# Arabidopsis thaliana ARF guanine-nucleotide exchange factor GNOM (GN)

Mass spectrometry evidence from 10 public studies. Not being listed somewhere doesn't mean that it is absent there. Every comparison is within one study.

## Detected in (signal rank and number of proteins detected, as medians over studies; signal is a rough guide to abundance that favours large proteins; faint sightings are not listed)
* root  no. 3000 of 7100 (4 studies, 1200 to 3300)
* whole plant  no. 3800 of 8500 (2 studies, 3100 to 4500)
* seedling  no. 3500 of 6000 (2 studies, 3300 to 3700)
* cell suspension culture  no. 3300 of 4800 (1 study)

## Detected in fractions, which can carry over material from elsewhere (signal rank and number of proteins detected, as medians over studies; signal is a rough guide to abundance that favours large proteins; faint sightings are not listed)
* inflorescence, nuclei-enriched extract  no. 890 of 3200 (1 study)

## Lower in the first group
* Arabidopsis thaliana plants | nitrogen starvation vs control with nitrogen, in atg7 knockout | 2.1-fold (n=4)
* Arabidopsis thaliana plants | nitrogen starvation vs control with nitrogen, in atg8 nine-gene mutant | 1.6-fold (n=4)